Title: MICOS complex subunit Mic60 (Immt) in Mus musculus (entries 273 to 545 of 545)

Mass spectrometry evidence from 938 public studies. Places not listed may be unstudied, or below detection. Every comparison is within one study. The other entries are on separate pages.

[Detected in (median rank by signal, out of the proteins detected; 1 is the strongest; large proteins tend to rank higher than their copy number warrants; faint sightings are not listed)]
marginal zone B cells	#620 of 4900 (1 study)
splenic marginal zone B cells	#630 of 4900 (1 study)
dendritic cells	#210 of 560 (1 study)
bone marrow monocytes	#580 of 4100 (1 study)
GT1-7 cells	#550 of 3700 (1 study)
small mesenteric artery	#300 of 1100 (1 study)
jejunum	#610 of 4500 (4 studies, 97 to 2800)
ileum	#360 of 1600 (3 studies, 200 to 620)
immortalized bone marrow-derived macrophages	#620 of 4400 (5 studies, 400 to 1100)
Paneth cells (Mus musculus with Salmonella enterica)	#630 of 4600 (1 study)
iKras PDAC cells	#670 of 5100 (1 study)
bone marrow-derived macrophages	#570 of 3600 (13 studies, middle half 220 to 740)
calvarial osteoblasts	#670 of 4800 (1 study)
calvaria	#660 of 4600 (1 study)
Paneth cells	#660 of 4600 (1 study)
mast cells	#790 of 6600 (1 study)
reticulocytes	#440 of 2000 (1 study)
macrophages	#730 of 5500 (2 studies, 560 to 900)
tail tendon	#480 of 2300 (1 study)
pancreatic cancer organoids	#710 of 5100 (1 study)
colon tuft cells	#280 of 830 (1 study)
Hoxb8 progenitor cells	#690 of 4800 (1 study)
lung neutrophils	#640 of 4000 (2 studies, 280 to 1000)
cone photoreceptors	#340 of 1100 (1 study)
hepatocellular carcinoma tumor	#340 of 1100 (1 study)
lung tumor-derived cells	#440 of 1800 (1 study)
CGR8 cells	#800 of 6000 (1 study)
pluripotent stem cells	#870 of 7000 (1 study)
cortical GFP-negative cells	#660 of 3900 (2 studies, 580 to 740)
C2C12 myotubes	#640 of 3700 (4 studies, 350 to 970)
bone marrow	#710 of 4400 (4 studies, 210 to 1100)
intestine	#830 of 6000 (4 studies, 64 to 1600)
cultured microglia	#900 of 7000 (1 study)
small cell lung cancer cells	#820 of 5700 (1 study)
embryonic cerebral cortex	#860 of 6200 (2 studies, 780 to 940)
3T3-L1 adipocytes	#600 of 3000 (1 study)
γδT17 cells	#880 of 6100 (1 study)
femur	#690 of 3700 (2 studies, 570 to 810)
monocytic MDSCs	#500 of 1900 (1 study)
microglia	#880 of 5600 (10 studies, middle half 490 to 1100)
leukemia stem cells	#930 of 6100 (2 studies, 850 to 1000)
Hepa 1-6 cells	#1100 of 7800 (1 study)
lens	#660 of 3100 (2 studies, 410 to 920)
MEF cells	#860 of 5100 (1 study)
pancreatic cancer cells	#1000 of 7100 (1 study)
peritoneal macrophages	#1000 of 6800 (1 study)
ear dermis	#550 of 2000 (1 study)
bone marrow inflammatory monocytes	#1000 of 6700 (1 study)
prostate	#710 of 3100 (2 studies, 640 to 780)
bone marrow neutrophils	#820 of 4000 (3 studies, 740 to 1500)
spinal cord macrophages	#1200 of 8400 (1 study)
neocortex	#940 of 5100 (1 study)
back skin dermis	#570 of 1900 (1 study)
RIL-175 cells	#590 of 1900 (1 study)
pre-B cells	#760 of 3000 (2 studies, 610 to 910)
MPC3 cells	#730 of 2500 (1 study)
Hoxb8-derived neutrophils	#920 of 3900 (1 study)
activated T cells	#700 of 2300 (1 study)
neuroblastoma tumor	#1400 of 8200 (2 studies, 700 to 2000)
skin	#800 of 2600 (4 studies, 160 to 1200)
spleen T cells	#910 of 3300 (1 study)
granulosa cells	#900 of 3200 (1 study)
rod photoreceptors	#520 of 1100 (1 study)
LSK hematopoietic stem and progenitor cells	#630 of 1500 (1 study)
Pfa1 embryonic fibroblasts	#700 of 1900 (1 study)
cornea	#540 of 1100 (1 study)
lineage-negative bone marrow cells	#1000 of 4000 (1 study)
cecal submucosal edema	#770 of 2100 (1 study)
bone marrow-derived macrophages (Mus musculus with Mycobacterium avium)	#810 of 2100 (1 study)
splenic CD4+ T cells	#750 of 1700 (1 study)
nucleus pulposus	#1200 of 4300 (1 study)
ileum (Mus musculus with Schistosoma mansoni)	#670 of 1100 (1 study)
synovial fluid cells	#1200 of 3100 (1 study)
gonadal white adipose tissue	#680 of 1000 (1 study)
mammary xenograft tumor (Homo sapiens with Mus musculus)	#2400 of 8100 (1 study)
cochlea	#1000 of 1500 (1 study)
blood myeloid cells	#2400 of 6000 (1 study)
midbrain	#2700 of 5100 (1 study)

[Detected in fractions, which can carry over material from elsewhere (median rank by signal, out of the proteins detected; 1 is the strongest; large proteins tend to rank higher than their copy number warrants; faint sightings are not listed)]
hippocampus, autophagic vesicles	#5 of 1800 (1 study)
spleen, integral membranes	#9 of 2200 (1 study)
heart, integral membranes	#9 of 1100 (1 study)
kidney, integral membranes	#14 of 1700 (1 study)
intestine, integral membranes	#17 of 1900 (1 study)
lung, integral membranes	#18 of 2200 (1 study)
skeletal muscle, integral membranes	#14 of 1100 (1 study)
urinary bladder, integral membranes	#20 of 1800 (1 study)
forebrain, integral membranes	#22 of 1900 (1 study)
spinal cord, insoluble fraction	#35 of 3800 (1 study)
heart, decellularized extracellular matrix	#32 of 2600 (1 study)
heart, membranes	#40 of 3800 (2 studies, 22 to 59)
kidney, extracted fraction	#33 of 2300 (1 study)
brain, membranes	#55 of 3900 (3 studies, 42 to 130)
prefrontal cortex, synaptic membranes	#50 of 3100 (1 study)
cerebral cortex, synaptoneurosomes	#70 of 5500 (2 studies, 50 to 91)
retina photoreceptor segments, photoreceptor segments	#53 of 3000 (1 study)
hippocampus, synaptic membranes	#54 of 2900 (1 study)
intestinal organoids, mitochondria	#52 of 2700 (1 study)
brown adipocytes, mitochondria	#59 of 3200 (1 study)
cerebral cortex, synaptic membranes	#36 of 1100 (1 study)
striatum synaptosomes, synaptosomes	#55 of 2500 (1 study)
brown adipose tissue, mitochondria	#38 of 1100 (7 studies, 17 to 200)
cerebral cortex, synaptic fraction	#49 of 1700 (1 study)
brain, mitochondria	#62 of 2400 (3 studies, 51 to 170)
striatum, synaptic mitochondria	#41 of 1000 (1 study)
cerebellum, synaptic membranes	#72 of 3000 (1 study)
hippocampus, FACS-sorted mossy fiber synaptosomes	#65 of 2400 (1 study)
kidney, mitochondria	#53 of 1600 (1 study)
heart, mitochondria	#48 of 990 (14 studies, middle half 40 to 85)
kidney tubular epithelial cells, mitochondria	#60 of 1400 (1 study)
brain, synaptoneurosomes	#110 of 4300 (1 study)
striatum, synaptic membranes	#84 of 2700 (2 studies, 70 to 98)
brain, synaptic vesicles	#91 of 3100 (1 study)
striatum, crude synaptosomes	#48 of 830 (1 study)
gastrocnemius muscle, soluble fraction	#110 of 4300 (1 study)
striatum, synaptosomes	#130 of 4300 (2 studies, 13 to 240)
prostate dorsolateral lobe, extracellular matrix	#69 of 1200 (1 study)
synaptosomes	#97 of 2300 (2 studies, 85 to 110)
heart left ventricle, soluble fraction	#130 of 3800 (1 study)
skeletal muscle, mitochondria	#39 of 340 (3 studies, 25 to 77)
cerebral cortex, synaptosomes	#180 of 6400 (2 studies, 48 to 320)
retina, membranes	#120 of 2600 (2 studies, 88 to 160)
macrophages, ribosomes	#93 of 1400 (1 study)
hippocampus, synaptosomes	#160 of 3900 (6 studies, 26 to 290)
neocortex, polysomes	#110 of 2000 (1 study)
C2C12 cells, nucleus	#200 of 5800 (1 study)
brain, synaptosomes	#120 of 1800 (1 study)
brain, mitochondrial-derived vesicles	#50 of 330 (1 study)
lung, insoluble fraction	#120 of 2000 (1 study)
skeletal muscle, insoluble fraction	#120 of 1800 (1 study)
kidney, nuclear extract	#250 of 7200 (1 study)
primary hepatocytes, insoluble fraction	#150 of 2200 (1 study)
skeletal muscle, myofibrillar fraction	#110 of 1100 (1 study)
GT1-7 cells, light organelle pellet	#200 of 3500 (1 study)
embryonic stem cells, mitotic chromosomes	#190 of 3100 (1 study)
embryonic stem cells, nucleus	#300 of 6700 (1 study)
bone marrow-derived dendritic cells, phagosomes	#180 of 2300 (1 study)
triceps brachii muscle, myofibrillar fraction	#83 of 460 (1 study)
pancreas, soluble fraction	#250 of 4000 (1 study)
liver, nuclear extract	#320 of 6500 (1 study)
splenic dendritic cells, intracellular compartment	#160 of 1500 (1 study)
frontal cortex, synaptosomes	#230 of 3000 (1 study)
hippocampus, P2 membrane fraction	#240 of 2900 (1 study)
cerebellar neurons, axons	#150 of 1100 (1 study)
liver, mitochondria	#190 of 1600 (7 studies, 81 to 500)
RAW264.7 cells, phagosomes	#250 of 2800 (1 study)
brain, myelin	#170 of 1300 (2 studies, 110 to 240)
hepatic stellate cells, membranes	#300 of 3900 (1 study)
GT1-7 cells, mitochondria	#280 of 3400 (1 study)
inferior colliculus, synaptosome-enriched P2 fraction	#340 of 4700 (1 study)
retina outer nuclear layer, outer nuclear layer	#280 of 3200 (1 study)
neocortex, 80S ribosomes	#250 of 2200 (1 study)
brain and spinal cord, myelin	#350 of 4400 (1 study)
lung, nuclear extract	#460 of 7400 (1 study)
lung, soluble fraction	#240 of 1900 (1 study)
cortical neurons, axons	#190 of 1100 (1 study)
skeletal muscle, soluble fraction	#320 of 3100 (1 study)
stem cells, chromatin	#410 of 4300 (1 study)
liver, cytoplasm	#520 of 6600 (1 study)
pancreas, extracellular matrix-enriched fraction	#230 of 1200 (1 study)
sciatic nerve, myelin	#220 of 1000 (1 study)
bone marrow, membranes	#670 of 8500 (1 study)
mesothelial cells, membranes	#620 of 6000 (1 study)
induced regulatory T cells, cell surface	#400 of 2400 (1 study)
liver, membranes	#500 of 3500 (1 study)
splenic dendritic cells, plasma membrane	#320 of 1400 (1 study)
testis, 80S ribosomes	#310 of 1300 (1 study)
tail tendon, soluble fraction	#450 of 2600 (1 study)
pachytene/diplotene/diakinesis spermatocytes, chromatin	#420 of 2000 (1 study)
primary myoblasts, cytoplasm	#570 of 3800 (1 study)
primary hepatocytes, culture medium	#500 of 2900 (1 study)
B16-F10 cells, protein aggregates	#340 of 1400 (1 study)
leptotene/zygotene spermatocytes, chromatin	#390 of 1700 (1 study)
brain, pericentric heterochromatin	#520 of 2800 (1 study)
adipocytes, extracellular vesicles	#410 of 1800 (1 study)
gonadal white adipocytes, culture medium	#820 of 6900 (1 study)
T-cell blasts, exosomes	#620 of 3100 (1 study)
bone marrow-derived macrophages, phagosomes	#520 of 2100 (1 study)
brain, extracellular vesicles	#520 of 2100 (1 study)
T-cell blasts, T-cell immunological synaptosomes	#660 of 3300 (1 study)
brain, nucleus	#670 of 3100 (1 study)
iKras PDAC cells, OOPS organic phase	#620 of 2600 (1 study)
pluripotent stem cells, chromatin	#910 of 5600 (1 study)
E0771 LM2 cells, plasma membrane	#710 of 3300 (1 study)
J774 macrophages, light membranes	#710 of 3100 (1 study)
cerebral cortex, cytosol	#1300 of 8200 (1 study)
small intestinal epithelial cells, membranes	#1300 of 6400 (1 study)

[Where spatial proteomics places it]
mitochondrion	primary neurons, RAW264.7 cells

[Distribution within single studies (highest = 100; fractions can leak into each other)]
brown adipose tissue mitochondria 100, kidney mitochondria 61, liver mitochondria 26, heart mitochondria 3
right ventricle 100, left ventricle 44, left atrium 41, right atrium 40
kidney 100, brain 66, liver 52
kidney 100, lung 26, spleen 9, thymus 8
skeletal muscle 100, muscle-tendon junction 89, tendon 41
kidney 100, brain 73, liver 55
heart 100, skeletal muscle 34, kidney 31, brain 31, down to bone marrow 8
fractions of 4T1 cells: blebbisomes 100, 2800 g pellet 56, large extracellular vesicles 12, motile vesicles 8, down to small extracellular vesicles 1

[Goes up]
brain of C57BL/6J mice | 4 weeks vs 1 week of age | 2.2-fold (n=9)
mouse embryonic fibroblasts and early iPSC colonies during reprogramming with Yamanaka factors | CYLD-deficient vs wild-type, day 3 of reprogramming | 1.7-fold (n=3)
mouse embryonic fibroblasts and early iPSC colonies during reprogramming with Yamanaka factors | CYLD-deficient vs wild-type, day 4 of reprogramming | 1.7-fold (n=3)
mouse HL-1 cardiomyocyte cells | hypoxia (10% O2) 48 h vs normoxia | 1.5-fold (n=3)
kidney of C57BL/6J mice | 4 weeks vs 1 week of age | 2.5-fold (n=10)
leukemia stem cell-enriched GFP+Kit+ bone marrow cells from mice transplanted with LSK cells transduced with an oncogene | AML1-ETO-driven vs MLL-AF9-driven leukemia | 1.6-fold (n=4)
liver tissue of adult male C57BL/6N mice on a high-fat diet | IMT vs vehicle, both on a high-fat diet | 1.5-fold (n=3)
ultrapure mitochondria isolated from liver of adult male C57BL/6N mice on a chow diet | IMT vs vehicle, both on a chow diet | 1.6-fold (n=3)
ultrapure mitochondria isolated from liver of adult male C57BL/6N mice on a high-fat diet | IMT vs vehicle, both on a high-fat diet | 1.7-fold (n=3)
liver of mice | liver-specific Lonp1 knockout vs wild type | 1.8-fold (n=3)
mouse lung tumor-derived cells expressing Eml4-Alk variant 3 | lorlatinib vs DMSO | 1.6-fold (n=4)
primary hepatocytes isolated from liver of adult male C57BL/6NTac mice and 2D-cultured vs liver of adult male C57BL/6NTac mice | 24 h 2D culture of primary hepatocytes vs whole liver | 5.7-fold (n=8)
subcutaneous white adipose tissue of male C57BL/6J mice | cold (5 °C) vs thermoneutral (30 °C), 3 weeks | 3.1-fold (n=5)
white adipose tissue of mice | 5% protein vs 20% protein diet, both high-carbohydrate, wild type | 1.9-fold (n=4)

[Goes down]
3T3-L1 adipocytes differentiated in culture | Lactobacillus reuteri lysate vs untreated, day 8 of differentiation | 1.8-fold (n=4)
naive CD4 T cells sorted from lymph nodes of mice | Cct8 knockout vs wild type, resting | 2.2-fold (n=3)
EpCAM+ colonic epithelial cells sorted from distal colon of C57BL/6 mice | wild-type C. rodentium-attached cells (6 dpi) vs uninfected | 1.7-fold (n=3)
EpCAM+ colonic epithelial cells sorted from distal colon of C57BL/6 mice | CRM12 C. rodentium-attached cells (6 dpi) vs uninfected | 1.5-fold (n=3)
in vitro activated cytotoxic T lymphocytes from mouse, maintained in IL-2 | Usp30 knockout vs wild type, IL-2 maintained | 3.2-fold (n=4)
in vitro activated cytotoxic T lymphocytes from mouse, maintained in IL-2 | Usp30 knockout vs wild type, both restimulated with anti-CD3 for 4.5 h | 2.7-fold (n=4)
in vitro activated cytotoxic T lymphocytes from mouse, maintained in IL-2 | Usp30 knockout vs wild type, both restimulated with anti-CD3 for 4.5 h plus cycloheximide | 3.2-fold (n=4)
mouse E14Tg2a embryonic stem cells | serum/LIF steady state vs 2iL ground state | 1.6-fold (n=3)
ribosome-associated proteins enriched by RAPIDASH from mouse E14 embryonic stem cells vs ribosome-containing sucrose cushion pellet from mouse E14 embryonic stem cells | RAPIDASH eluate vs sucrose cushion pellet | 1.7-fold (n=3)
epididymal visceral white adipose tissue of mice | 8 weeks high-fat diet vs 8 weeks regular chow | 2.4-fold (n=5)
epididymal visceral white adipose tissue of mice | 4 weeks high-fat diet then 4 weeks chow vs 8 weeks regular chow | 1.9-fold (n=5)
heart tissue of mice | heterozygous Chchd10 mutant knock-in vs wild type | 2-fold (n=4)
NP-40 soluble fraction of left ventricles of 14-17 week old mice | Rbm20 P635L knock-in vs wild type | 1.7-fold (n=6)
NP-40 soluble fraction of left ventricles of 14-17 week old mice | Rbm20 R636Q knock-in vs wild type | 2-fold (n=6)
immortalized bone-marrow-derived macrophages from mice | Pam3CSK4 (100 ng/mL, 6 h) vs untreated | 1.7-fold (n=3)
immortalized bone-marrow-derived macrophages from mice | extracellular Kdo2-lipid A (1 ng/mL, 24 h) vs untreated | 1.8-fold (n=3)
immortalized bone-marrow-derived macrophages from mice | transfected Kdo2-lipid A (1 ng/mL, 24 h) vs untreated | 1.8-fold (n=3)
immortalized bone-marrow-derived macrophages from mice | Pam3CSK4 priming then transfected Kdo2-lipid A vs untreated | 2.4-fold (n=3)
immortalized bone-marrow-derived macrophages from mice | Pam3CSK4 priming then transfected lipid IVa vs untreated | 2.4-fold (n=3)
intestinal epithelial cells isolated from the colon of mice | wild-type Citrobacter rodentium infection vs uninfected | 1.3-fold (n=2)
kidney of adult mice | unilateral ureteral obstruction vs sham operation | 3.5-fold (n=5)
liver of C57BL/6N-background mice | Apc/Smad4 intestinal cancer cachexia vs wild-type littermates, males | 1.4-fold (n=2)
liver of BALB/c nude mice | SEKI melanoma xenograft cachexia vs tumour-free controls, females | 1.3-fold (n=2)
liver of adult C57BL/6 mice | NRF1 knockout vs control | 1.8-fold (n=12)
cultured primary mouse mast cells | IgE and IL-4 vs untreated | 1.6-fold (n=4)
oocyte-like cells (mini-oocytes) induced in culture from mouse embryonic stem cells vs fully grown oocytes collected from ovaries of mice | 4F mini-oocytes (day 21) vs in vivo fully grown oocytes | 2.4-fold (n=3)
oocyte-like cells (mini-oocytes) induced in culture from mouse embryonic stem cells vs fully grown oocytes collected from ovaries of mice | 8F mini-oocytes (day 21) vs in vivo fully grown oocytes | 2-fold (n=3)
mouse NIH-3T3 fibroblasts | valinomycin vs vehicle | 2.8-fold (n=3)
right ventricle of mice | Pkp2 conditional knockout vs control | 1.9-fold (n=5)
superior mesenteric artery of 14-week-old mice | smooth muscle-specific LRP1 knockout vs wild type | 1.5-fold (n=4)

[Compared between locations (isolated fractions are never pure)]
extracellular vesicles from mouse 4T1 breast cancer cells | MoVes vs small EVs | 16-fold higher (n=3)
extracellular vesicles from mouse 4T1 breast cancer cells | MoVes vs large EVs | 1.6-fold lower (n=3)
Mus musculus mitochondria | heart vs brown adipose tissue | 28-fold lower (n=5)
Mus musculus mitochondria | kidney vs liver | 2.4-fold higher (n=5)
Mus musculus | kidney vs brain | 1.5-fold higher (n=2)
Mus musculus | kidney vs brain | 1.3-fold higher (n=2)
Mus musculus nuclear extract | kidney vs liver, ZT7 | 2.7-fold higher (n=3)
Mus musculus nuclear extract | kidney vs liver, ZT10 | 1.7-fold higher (n=3)
Mus musculus | abscess vs cortex, 4 days post infection | 3.1-fold lower (n=3)
Mus musculus | liver vs kidney | 1.5-fold lower (n=4)
Mus musculus | liver vs brain | 1.3-fold lower (n=2)
Mus musculus | lung vs kidney | 4.4-fold lower (n=3)
Mus musculus membranes | lung vs liver | 1.9-fold lower (n=3)
Mus musculus | sorted mast cells vs total peritoneal exudate cells | 1.9-fold higher (n=6)
Mus musculus | outer nuclear layer vs photoreceptor segments, in control mice | 8.1-fold lower (n=6)
heart tissue of mice | right atrium vs right ventricle | 2.5-fold lower (n=3)
myosin-heavy-chain-immunolabeled, laser-microdissected skeletal muscle fibers from soleus and tibialis anterior of wild-type mice | type IIb vs type I fibers | 3.1-fold lower (n=15)
Mus musculus | epithelial cell-enriched fraction vs whole jejunum tissue | 1.6-fold higher (n=9)
Mus musculus T-cell blasts | exosomes vs parental cell lysate | 2.5-fold lower (n=3)
soleus muscle of mice, dissected into parts | tendon vs central muscle | 2.4-fold lower (n=4)
soleus muscle of mice, dissected into parts | tendon vs muscle-tendon junction | 2.3-fold lower (n=4)

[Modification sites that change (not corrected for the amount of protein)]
S113 phosphorylation (Q8CAQ8): mouse 3T3-L1 adipocytes differentiated in culture | chronic insulin vs untreated, both insulin-stimulated | 4.4-fold lower (n=4)
S113 phosphorylation (Q8CAQ8): mouse 3T3-L1 adipocytes differentiated in culture | dexamethasone vs untreated, both unstimulated | 2.1-fold lower (n=4)
S128 phosphorylation (Q8CAQ8): mouse 3T3-L1 adipocytes differentiated in culture | dexamethasone vs untreated, both insulin-stimulated | 5.1-fold higher (n=4)
S128 phosphorylation (Q8CAQ8): mouse 3T3-L1 adipocytes differentiated in culture | dexamethasone vs untreated, both unstimulated | 3.5-fold higher (n=4)
S128 phosphorylation (Q8CAQ8): mouse embryonic fibroblast lysate immobilized on beads, on-bead in vitro kinase assay | wild-type ULK1 vs kinase-dead ULK1 | 5.5-fold higher (n=3)
S128 phosphorylation (Q8CAQ8): hippocampus of adult male C57BL/6N mice | pilocarpine-induced status epilepticus vs mock treatment, both 24 h after, diazepam given to both | 1.3-fold higher (n=4)
S34 phosphorylation (Q8CAQ8): mouse 3T3-L1 adipocytes differentiated in culture | dexamethasone vs untreated, both insulin-stimulated | 2.8-fold higher (n=4)
S34 phosphorylation (Q8CAQ8): mouse 3T3-L1 adipocytes differentiated in culture | TNF vs untreated, both insulin-stimulated | 2-fold lower (n=4)
S34 phosphorylation (Q8CAQ8): mouse 3T3-L1 adipocytes differentiated in culture | dexamethasone vs untreated, both unstimulated | 2.9-fold higher (n=4)
S387 phosphorylation (Q8CAQ8): mouse 3T3-L1 adipocytes differentiated in culture | chronic insulin vs untreated, both insulin-stimulated | 4.6-fold lower (n=4)
S387 phosphorylation (Q8CAQ8): mouse 3T3-L1 adipocytes differentiated in culture | TNF vs untreated, both insulin-stimulated | 1.7-fold higher (n=4)
S387 phosphorylation (Q8CAQ8): mouse 3T3-L1 adipocytes differentiated in culture | chronic insulin vs untreated, both unstimulated | 4.5-fold lower (n=4)
S387 phosphorylation (Q8CAQ8): mouse embryonic stem cells grown in SILAC medium | etoposide (0.5 µM, 4 h) vs untreated | 2.2-fold higher (n=2)